# brpL (RNA polymerase sigma factor), Bordetella pertussis

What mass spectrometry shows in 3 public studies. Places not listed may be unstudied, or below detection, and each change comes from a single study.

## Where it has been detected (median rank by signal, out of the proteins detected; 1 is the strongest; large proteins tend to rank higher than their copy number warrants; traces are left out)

• cultured cells  no. 750 of 1900 (2 studies, 380 to 1100)

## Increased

• hfq deletion vs wild type, both in iron-depleted medium, in Bordetella pertussis Tohama I cultured in Steiner-Scholte medium: quantified only in hfq mutant iron-depleted (n=4)
• iron-depleted vs iron-replete medium, hfq mutant, in Bordetella pertussis Tohama I cultured in Steiner-Scholte medium: quantified only in hfq mutant iron-depleted (n=4)

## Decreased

• JN1 rplN 5'-UTR mutant vs wild type, in Bordetella pertussis Tohama I bacterial cells grown in Stainer-Scholte medium: 12x (n=3)
• 50 mM MgSO4 modulating conditions vs non-modulating conditions, in wild type, in Bordetella pertussis Tohama I cells grown in Stainer-Scholte medium: 9.4x (n=5)